== Transposon Ty2-DR2 Gag-Pol polyprotein (TY2B-DR2), Saccharomyces cerevisiae [Q03494] ==

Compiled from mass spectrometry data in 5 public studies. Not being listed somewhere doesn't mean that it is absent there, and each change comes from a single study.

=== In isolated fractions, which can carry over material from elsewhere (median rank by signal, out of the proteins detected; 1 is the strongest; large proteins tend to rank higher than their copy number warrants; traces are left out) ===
- cultured cells, nucleus	#230 of 3400 (1 study)

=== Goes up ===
- wild-type Saccharomyces cerevisiae cells grown in SCD medium | tunicamycin (2 h) vs untreated | quantified only in WT tunicamycin 2 h (n=4)
- Saccharomyces cerevisiae cells | Hsf1 depletion with Msn2/Msn4 deletion vs wild type, at 37 °C for 60 min | 7-fold (n=3)
- whole-cell homogenate of Saccharomyces cerevisiae (strain SSY122) cells grown in SCD medium | 8 mM DTT (2 h) vs untreated | quantified only in DTT (n=3)

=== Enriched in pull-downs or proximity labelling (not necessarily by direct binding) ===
- cobalt-affinity pull-downs from UV-irradiated Saccharomyces cerevisiae W303 cells | His-Hsc82 pull-down vs untagged strain pull-down | 3.9-fold (n=3)